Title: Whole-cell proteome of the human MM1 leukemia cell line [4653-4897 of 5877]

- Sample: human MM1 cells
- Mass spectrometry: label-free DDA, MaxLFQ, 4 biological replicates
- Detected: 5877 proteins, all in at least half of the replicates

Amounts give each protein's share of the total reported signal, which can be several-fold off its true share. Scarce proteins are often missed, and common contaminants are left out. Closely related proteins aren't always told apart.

4653. Activator of basal transcription 1 (ABT1)	9.6 ppm, detected in 3 of 4
4654. Major prion protein (PRNP)	9.6 ppm, detected in 3 of 4
4655. Probable tRNA(His) guanylyltransferase (THG1L)	9.6 ppm
4656. ADP-ribosylation factor-like protein 1 (ARL1)	9.6 ppm
4657. DNA-directed RNA polymerase III subunit RPC4 (POLR3D)	9.6 ppm
4658. COX assembly mitochondrial protein 2 homolog (CMC2)	9.6 ppm, detected in 3 of 4
4659. Large ribosomal subunit protein bL21m (MRPL21)	9.6 ppm
4660. BLOC-2 complex member HPS5 (HPS5)	9.6 ppm, detected in 3 of 4
4661. Epimerase family protein SDR39U1 (SDR39U1)	9.6 ppm
4662. Peroxisomal membrane protein PEX16 (PEX16)	9.6 ppm
4663. S-phase kinase-associated protein 2 (SKP2)	9.5 ppm
4664. RAB11-binding protein RELCH (RELCH)	9.5 ppm
4665. Threonylcarbamoyladenosine tRNA methylthiotransferase (CDKAL1)	9.5 ppm
4666. DNA excision repair protein ERCC-1 (ERCC1)	9.5 ppm
4667. Serine/threonine-protein kinase Chk2 (CHEK2)	9.5 ppm
4668. WD repeat-containing protein 89 (WDR89)	9.5 ppm
4669. Glucosamine 6-phosphate N-acetyltransferase (GNPNAT1)	9.5 ppm
4670. Golgi SNAP receptor complex member 2 (GOSR2)	9.5 ppm
4671. Protein canopy homolog 4 (CNPY4)	9.5 ppm
4672. Small ribosomal subunit protein uS12m (MRPS12)	9.5 ppm, detected in 3 of 4
4673. Methylenetetrahydrofolate reductase (NADPH) (MTHFR)	9.5 ppm
4674. Transmembrane anterior posterior transformation protein 1 homolog (TAPT1)	9.5 ppm
4675. Tetratricopeptide repeat protein 38 (TTC38)	9.5 ppm
4676. Sodium-coupled neutral amino acid transporter 5 (SLC38A5)	9.5 ppm
4677. Nocturnin (NOCT)	9.5 ppm
4678. Cyclic AMP-dependent transcription factor ATF-7 (ATF7)	9.4 ppm
4679. Polyhomeotic-like protein 2 (PHC2)	9.4 ppm
4680. Dephospho-CoA kinase domain-containing protein (DCAKD)	9.4 ppm
4681. Transcription initiation factor TFIID subunit 2 (TAF2)	9.4 ppm
4682. Ashwin (C2orf49)	9.4 ppm
4683. Myosin light chain 6B (MYL6B)	9.4 ppm
4684. Small integral membrane protein 15 (SMIM15)	9.4 ppm
4685. Lysosomal-associated transmembrane protein 5 (LAPTM5)	9.4 ppm
4686. Mitochondrial fission regulator 1-like (MTFR1L)	9.4 ppm
4687. Dysbindin (DTNBP1)	9.3 ppm
4688. Phosphatidylinositol 3-kinase regulatory subunit beta (PIK3R2)	9.3 ppm
4689. Choline/ethanolaminephosphotransferase 1 (CEPT1)	9.3 ppm, detected in 3 of 4
4690. Pre-mRNA-splicing factor CWC25 homolog (CWC25)	9.3 ppm
4691. BCL2/adenovirus E1B 19 kDa protein-interacting protein 2 (BNIP2)	9.3 ppm
4692. Protein unc-93 homolog B1 (UNC93B1)	9.3 ppm
4693. Vesicle transport protein SFT2C (SFT2D3)	9.3 ppm
4694. Diamine oxidase [copper-containing] (AOC1)	9.3 ppm
4695. NF-kappa-B inhibitor epsilon (NFKBIE)	9.3 ppm
4696. Krueppel-like factor 16 (KLF16)	9.3 ppm
4697. Mitogen-activated protein kinase kinase kinase kinase 2 (MAP4K2)	9.3 ppm
4698. Mitochondrial assembly of ribosomal large subunit protein 1 (MALSU1)	9.3 ppm
4699. Histone-lysine N-methyltransferase SETD7 (SETD7)	9.3 ppm
4700. UAP56-interacting factor (FYTTD1)	9.3 ppm
4701. Lysine-specific demethylase 5C (KDM5C)	9.3 ppm
4702. C-X-C chemokine receptor type 4 (CXCR4)	9.3 ppm
4703. RNA-binding protein 47 (RBM47)	9.2 ppm
4704. Protein Jumonji (JARID2)	9.2 ppm
4705. Ras-related protein Rap-2c (RAP2C)	9.2 ppm
4706. Pre-mRNA-splicing factor 18 (PRPF18)	9.2 ppm
4707. Ubiquitin-conjugating enzyme E2 R1 (CDC34)	9.2 ppm
4708. Eukaryotic translation initiation factor 4E transporter (EIF4ENIF1)	9.2 ppm
4709. Vacuolar protein sorting-associated protein 26C (VPS26C)	9.2 ppm
4710. Casein kinase I isoform gamma-2 (CSNK1G2)	9.2 ppm
4711. Bromodomain adjacent to zinc finger domain protein 2B (BAZ2B)	9.2 ppm
4712. Pyroglutamyl-peptidase 1 (PGPEP1)	9.2 ppm
4713. STING ER exit protein (STEEP1)	9.2 ppm
4714. Splicing factor Cactin (CACTIN)	9.2 ppm
4715. G protein pathway suppressor 2 (GPS2)	9.1 ppm
4716. Protein LLP homolog (LLPH)	9.1 ppm, detected in 3 of 4
4717. Serine/threonine-protein kinase B-raf (BRAF)	9.1 ppm
4718. CD109 antigen (CD109)	9.1 ppm
4719. BolA-like protein 3 (BOLA3)	9.1 ppm
4720. Mediator of RNA polymerase II transcription subunit 20 (MED20)	9.1 ppm
4721. MAP kinase-interacting serine/threonine-protein kinase 1 (MKNK1)	9.1 ppm
4722. Mediator of RNA polymerase II transcription subunit 29 (MED29)	9.1 ppm
4723. DET1- and DDB1-associated protein 1 (DDA1)	9.1 ppm
4724. Histone-lysine N-methyltransferase 2A (KMT2A)	9.1 ppm
4725. Proton-coupled zinc antiporter SLC30A9, mitochondrial (SLC30A9)	9.1 ppm
4726. Poly [ADP-ribose] polymerase 2 (PARP2)	9.1 ppm
4727. F-BAR domain only protein 1 (FCHO1)	9.1 ppm
4728. DDB1- and CUL4-associated factor 11 (DCAF11)	9.1 ppm
4729. RWD domain-containing protein 1 (RWDD1)	9.1 ppm, detected in 3 of 4
4730. Nuclear factor related to kappa-B-binding protein (NFRKB)	9.1 ppm
4731. Sorting nexin-15 (SNX15)	9.1 ppm
4732. Mitochondrial import receptor subunit TOM40B (TOMM40L)	9.1 ppm
4733. Nuclear envelope integral membrane protein 1 (NEMP1)	9.1 ppm
4734. Calcineurin B homologous protein 3 (TESC)	9 ppm
4735. AP-1 complex subunit sigma-1A (AP1S1)	9 ppm
4736. Transcriptional adapter 3 (TADA3)	9 ppm
4737. Protein ABHD15 (ABHD15)	9 ppm
4738. Translation initiation factor IF-2, mitochondrial (MTIF2)	9 ppm
4739. Outer kinetochore KNL1 complex subunit KNL1 (KNL1)	9 ppm, detected in 3 of 4
4740. Trafficking protein particle complex subunit 6A (TRAPPC6A)	9 ppm
4741. NADH dehydrogenase [ubiquinone] 1 alpha subcomplex subunit 11 (NDUFA11)	9 ppm
4742. LIM domain only protein 7 (LMO7)	9 ppm
4743. Lysophospholipid acyltransferase LPCAT4 (LPCAT4)	9 ppm
4744. E3 ubiquitin-protein ligase HECTD3 (HECTD3)	9 ppm
4745. Forkhead box protein K2 (FOXK2)	9 ppm
4746. Retinoic acid receptor RXR-alpha (RXRA)	8.9 ppm
4747. Guanine nucleotide exchange factor MSS4 (RABIF)	8.9 ppm
4748. Zinc finger protein 346 (ZNF346)	8.9 ppm
4749. NK-tumor recognition protein (NKTR)	8.9 ppm
4750. TBC1 domain family member 24 (TBC1D24)	8.9 ppm, detected in 3 of 4
4751. Protein HIRA (HIRA)	8.9 ppm
4752. Myocardin-related transcription factor A (MRTFA)	8.9 ppm
4753. Syntaxin-10 (STX10)	8.9 ppm
4754. DNA ligase 4 (LIG4)	8.9 ppm, detected in 3 of 4
4755. Transcriptional regulator Kaiso (ZBTB33)	8.9 ppm
4756. N-acylethanolamine-hydrolyzing acid amidase (NAAA)	8.9 ppm
4757. Mediator of RNA polymerase II transcription subunit 25 (MED25)	8.8 ppm
4758. E3 ubiquitin-protein ligase RNF5 (RNF5)	8.8 ppm
4759. Transcription elongation factor A protein-like 3 (TCEAL3/TCEAL5/TCEAL6)	8.8 ppm
4760. Dual specificity mitogen-activated protein kinase kinase 7 (MAP2K7)	8.8 ppm
4761. Torsin-2A (TOR2A)	8.8 ppm
4762. Peroxisomal targeting signal 1 receptor (PEX5)	8.8 ppm
4763. Ribosomal RNA processing protein 36 homolog (RRP36)	8.8 ppm
4764. Nonsense-mediated mRNA decay factor SMG7 (SMG7)	8.8 ppm
4765. MAGUK p55 subfamily member 7 (MPP7)	8.7 ppm
4766. Elongator complex protein 5 (ELP5)	8.7 ppm
4767. SOSS complex subunit C (INIP)	8.7 ppm
4768. NF-kappa-B-activating protein (NKAP)	8.7 ppm
4769. Prostatic acid phosphatase (ACP3)	8.7 ppm
4770. Transmembrane protein 65 (TMEM65)	8.7 ppm
4771. Dystroglycan 1 (DAG1)	8.7 ppm
4772. NLR family CARD domain-containing protein 4 (NLRC4)	8.7 ppm
4773. MICAL-like protein 1 (MICALL1)	8.7 ppm
4774. von Hippel-Lindau disease tumor suppressor (VHL)	8.6 ppm
4775. Protein O-GlcNAcase (OGA)	8.6 ppm
4776. Breast cancer metastasis-suppressor 1 (BRMS1)	8.6 ppm
4777. LETM1 domain-containing protein 1 (LETMD1)	8.6 ppm
4778. CD320 antigen (CD320)	8.6 ppm
4779. RNA N(6)-adenosine-methyltransferase METTL16 (METTL16)	8.6 ppm
4780. RNA-binding protein 45 (RBM45)	8.6 ppm
4781. E3 ubiquitin-protein ligase XIAP (XIAP)	8.6 ppm
4782. Dipeptidyl peptidase 8 (DPP8)	8.6 ppm, detected in 3 of 4
4783. Distal membrane-arm assembly complex protein 2 (DMAC2)	8.6 ppm
4784. Solute carrier family 26 member 6 (SLC26A6)	8.6 ppm
4785. RUS family member 1 (RUSF1)	8.6 ppm
4786. Metal transporter CNNM3 (CNNM3)	8.6 ppm
4787. Tryptophan--tRNA ligase, mitochondrial (WARS2)	8.6 ppm
4788. Carbohydrate sulfotransferase 14 (CHST14)	8.6 ppm
4789. Zinc finger protein 592 (ZNF592)	8.6 ppm
4790. Diacylglycerol O-acyltransferase 1 (DGAT1)	8.6 ppm
4791. Probable E3 ubiquitin-protein ligase IRF2BPL (IRF2BPL)	8.6 ppm, detected in 3 of 4
4792. DNA excision repair protein ERCC-6-like (ERCC6L)	8.6 ppm
4793. WD repeat-containing protein 37 (WDR37)	8.5 ppm, detected in 3 of 4
4794. Alpha-N-acetylglucosaminidase (NAGLU)	8.5 ppm
4795. Lysosomal acid lipase/cholesteryl ester hydrolase (LIPA)	8.5 ppm
4796. E3 ubiquitin-protein ligase RNF170 (RNF170)	8.5 ppm
4797. ATPase family AAA domain-containing protein 3B (ATAD3B)	8.5 ppm
4798. Chromatin modification-related protein MEAF6 (MEAF6)	8.5 ppm
4799. Myeloid-associated differentiation marker (MYADM)	8.5 ppm, detected in 2 of 4
4800. FYVE and coiled-coil domain-containing protein 1 (FYCO1)	8.5 ppm
4801. Protein MIS12 homolog (MIS12)	8.5 ppm
4802. Outer dense fiber protein 2 (ODF2)	8.5 ppm
4803. EPM2A-interacting protein 1 (EPM2AIP1)	8.5 ppm, detected in 3 of 4
4804. Ankyrin repeat domain-containing protein SOWAHD (SOWAHD)	8.5 ppm
4805. Syntaxin-6 (STX6)	8.5 ppm
4806. Alpha-mannosidase 2x (MAN2A2)	8.5 ppm
4807. Serine incorporator 1 (SERINC1)	8.5 ppm
4808. Ubiquinone biosynthesis O-methyltransferase, mitochondrial (COQ3)	8.5 ppm
4809. Mediator of RNA polymerase II transcription subunit 28 (MED28)	8.4 ppm
4810. Transmembrane protein 209 (TMEM209)	8.4 ppm, detected in 3 of 4
4811. Proton-coupled zinc antiporter SLC30A1 (SLC30A1)	8.4 ppm, detected in 3 of 4
4812. Centromere protein U (CENPU)	8.4 ppm, detected in 3 of 4
4813. Signal peptide peptidase-like 2A (SPPL2A)	8.4 ppm
4814. N-alpha-acetyltransferase 35, NatC auxiliary subunit (NAA35)	8.4 ppm
4815. 2-oxoglutarate and iron-dependent oxygenase domain-containing protein 3 (OGFOD3)	8.4 ppm
4816. Protein phosphatase 1 regulatory subunit 12C (PPP1R12C)	8.4 ppm
4817. Cyclin-dependent kinase 2-associated protein 1 (CDK2AP1/CDK2AP2)	8.4 ppm, detected in 2 of 4
4818. Nucleoporin NUP42 (NUP42)	8.4 ppm
4819. Palmitoyltransferase ZDHHC5 (ZDHHC5)	8.4 ppm
4820. Protein NCBP2AS2 (NCBP2AS2)	8.4 ppm
4821. Dynein axonemal assembly factor 10 (DNAAF10)	8.3 ppm
4822. CCR4-NOT transcription complex subunit 6-like (CNOT6L)	8.3 ppm
4823. Mitochondrial pyruvate carrier 2 (MPC2)	8.3 ppm
4824. Angiotensinogen (AGT)	8.3 ppm
4825. Large ribosomal subunit protein bL33m (MRPL33)	8.3 ppm
4826. Myosin-7B (MYH7B)	8.3 ppm, detected in 3 of 4
4827. Vacuolar ATPase assembly protein VMA12 (VMA12)	8.3 ppm
4828. KAT8 regulatory NSL complex subunit 1 (KANSL1)	8.3 ppm, detected in 3 of 4
4829. m7GpppN-mRNA hydrolase (DCP2)	8.3 ppm
4830. Thioredoxin reductase-like selenoprotein T (SELENOT)	8.3 ppm
4831. GTPase NRas (NRAS)	8.3 ppm
4832. Histone lysine demethylase PHF8 (PHF8)	8.3 ppm
4833. Carbohydrate sulfotransferase 13 (CHST13)	8.3 ppm
4834. Ribosomal protein S6 kinase alpha-4 (RPS6KA4)	8.3 ppm
4835. Beta-1,3-galactosyltransferase 6 (B3GALT6)	8.3 ppm
4836. Serine/threonine-protein kinase TAO1 (TAOK1)	8.3 ppm
4837. Golgin subfamily A member 7 (GOLGA7)	8.2 ppm
4838. Zinc finger protein 106 (ZNF106)	8.2 ppm, detected in 3 of 4
4839. Palmitoyltransferase ZDHHC3 (ZDHHC3)	8.2 ppm
4840. Alpha/beta hydrolase domain-containing protein 17B (ABHD17B)	8.2 ppm
4841. Transmembrane protein 201 (TMEM201)	8.2 ppm
4842. FAST kinase domain-containing protein 5, mitochondrial (FASTKD5)	8.2 ppm
4843. Solute carrier family 12 member 2 (SLC12A2)	8.2 ppm
4844. Sarcoplasmic reticulum histidine-rich calcium-binding protein (HRC)	8.2 ppm
4845. Factor VII-activating protease (HABP2)	8.2 ppm
4846. Caspase activity and apoptosis inhibitor 1 (CAAP1)	8.2 ppm
4847. 2-oxoadipate dehydrogenase complex component E1 (DHTKD1)	8.2 ppm
4848. StAR-related lipid transfer protein 7, mitochondrial (STARD7)	8.2 ppm
4849. Decreased expression in renal and prostate cancer protein (DERPC)	8.2 ppm
4850. Leucine-rich repeat-containing protein 20 (LRRC20)	8.2 ppm
4851. Cytohesin-1 (CYTH1)	8.2 ppm
4852. BMP-2-inducible protein kinase (BMP2K)	8.2 ppm
4853. A-kinase anchor protein 13 (AKAP13)	8.2 ppm
4854. ATP synthase subunit s, mitochondrial (DMAC2L)	8.2 ppm
4855. General transcription factor IIH subunit 4 (GTF2H4)	8.2 ppm
4856. Retinal rod rhodopsin-sensitive cGMP 3',5'-cyclic phosphodiesterase subunit delta (PDE6D)	8.1 ppm
4857. Reticulophagy regulator 3 (RETREG3)	8.1 ppm
4858. 5-oxoprolinase (OPLAH)	8.1 ppm
4859. EH domain-containing protein 2 (EHD2)	8.1 ppm
4860. Lipase maturation factor 2 (LMF2)	8.1 ppm, detected in 2 of 4
4861. Lysine-specific demethylase 2B (KDM2B)	8.1 ppm
4862. Dolichyl-diphosphooligosaccharide--protein glycosyltransferase subunit KCP2 (KRTCAP2)	8.1 ppm
4863. Dehydrogenase/reductase SDR family member 1 (DHRS1)	8.1 ppm, detected in 3 of 4
4864. TIMELESS-interacting protein (TIPIN)	8.1 ppm
4865. Glutathione S-transferase Mu 2 (GSTM2)	8.1 ppm
4866. tRNA (cytidine(32)/guanosine(34)-2'-O)-methyltransferase (FTSJ1)	8.1 ppm
4867. Intraflagellar transport protein 27 homolog (IFT27)	8.1 ppm
4868. Lymphocyte function-associated antigen 3 (CD58)	8.1 ppm, detected in 2 of 4
4869. Programmed cell death protein 2-like (PDCD2L)	8.1 ppm
4870. Ribosyldihydronicotinamide dehydrogenase [quinone] (NQO2)	8.1 ppm
4871. B-cell lymphoma/leukemia 10 (BCL10)	8 ppm
4872. Tetratricopeptide repeat protein 19, mitochondrial (TTC19)	8 ppm
4873. Tripartite motif-containing protein 14 (TRIM14)	8 ppm
4874. Soluble calcium-activated nucleotidase 1 (CANT1)	8 ppm
4875. Quinone oxidoreductase PIG3 (TP53I3)	8 ppm
4876. Ligand-dependent nuclear receptor-interacting factor 1 (LRIF1)	8 ppm, detected in 3 of 4
4877. G patch domain-containing protein 1 (GPATCH1)	8 ppm
4878. Homeobox protein Hox-A10 (HOXA10)	8 ppm
4879. Smad nuclear-interacting protein 1 (SNIP1)	8 ppm, detected in 3 of 4
4880. TRAF family member-associated NF-kappa-B activator (TANK)	8 ppm
4881. Protein SSXT (SS18)	8 ppm
4882. Putative GTP-binding protein 6 (GTPBP6)	8 ppm
4883. E3 ubiquitin-protein ligase TRIM32 (TRIM32)	8 ppm
4884. Spindle and kinetochore-associated protein 3 (SKA3)	8 ppm, detected in 3 of 4
4885. Zinc finger CCHC domain-containing protein 17 (ZCCHC17)	7.9 ppm, detected in 3 of 4
4886. Protein adenylyltransferase SelO, mitochondrial (SELENOO)	7.9 ppm
4887. Centrosomal protein of 192 kDa (CEP192)	7.9 ppm, detected in 2 of 4
4888. Palmitoyltransferase ZDHHC20 (ZDHHC20)	7.9 ppm, detected in 3 of 4
4889. Rho GTPase-activating protein 18 (ARHGAP18)	7.9 ppm, detected in 3 of 4
4890. Alpha-1,3-mannosyl-glycoprotein 2-beta-N-acetylglucosaminyltransferase (MGAT1)	7.9 ppm
4891. Sterol regulatory element-binding protein cleavage-activating protein (SCAP)	7.9 ppm, detected in 2 of 4
4892. H/ACA ribonucleoprotein complex non-core subunit NAF1 (NAF1)	7.9 ppm
4893. TNFAIP3-interacting protein 1 (TNIP1)	7.9 ppm
4894. Sodium bicarbonate cotransporter 3 (SLC4A7)	7.9 ppm, detected in 3 of 4
4895. Mediator of RNA polymerase II transcription subunit 18 (MED18)	7.9 ppm
4896. DDB1- and CUL4-associated factor 16 (DCAF16)	7.9 ppm
4897. Hsp90 co-chaperone Cdc37-like 1 (CDC37L1)	7.9 ppm